**Zymomonas mobilis Branched-chain-amino-acid aminotransferase (ZMO0913)**

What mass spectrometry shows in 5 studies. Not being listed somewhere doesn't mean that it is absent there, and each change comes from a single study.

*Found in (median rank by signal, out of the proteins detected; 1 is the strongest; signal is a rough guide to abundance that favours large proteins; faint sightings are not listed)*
- cultured cells: rank 140 of 1500 (5 studies, 130 to 200)

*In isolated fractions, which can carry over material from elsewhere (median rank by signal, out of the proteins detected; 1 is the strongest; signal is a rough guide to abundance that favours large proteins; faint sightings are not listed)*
- cultured cells, culture medium: rank 220 of 1200 (1 study)

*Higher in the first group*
- 100% hydrolysate vs minimal medium — Zymomonas mobilis ZM4 cultures grown anaerobically — 1.8-fold (n=3)

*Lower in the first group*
- cellobiose-adapted growth vs glucose growth — cell pellets of Zymomonas mobilis ZM4 expressing Caulobacter crescentus glycosyl hydrolase GH3 — 1.6-fold (n=3)
- cellobiose-adapted growth vs glucose growth — extracellular fraction (culture supernatant) of Zymomonas mobilis ZM4 expressing Caulobacter crescentus glycosyl hydrolase GH3 — 1.8-fold (n=3)